## SHTN1 (Shootin-1), Gallus gallus

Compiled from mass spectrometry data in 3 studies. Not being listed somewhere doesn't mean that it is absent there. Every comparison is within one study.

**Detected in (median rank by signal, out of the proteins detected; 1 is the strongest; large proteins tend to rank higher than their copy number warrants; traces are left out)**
• brain | rank 1100 of 6300 (1 study)

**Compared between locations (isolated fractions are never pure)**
• Gallus gallus embryo cells | migrasomes (collagen) vs cell body | 2x lower (n=3)
• Gallus gallus embryo cells | migrasomes (trypsin) vs cell body | 1.8x lower (n=2)

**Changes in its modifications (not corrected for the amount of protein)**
• S385 phosphorylation (A0A3Q3AY90): chicken embryos (blastoderm) | cold storage at 16 °C for 1 day vs fresh | 1.4x higher (n=3)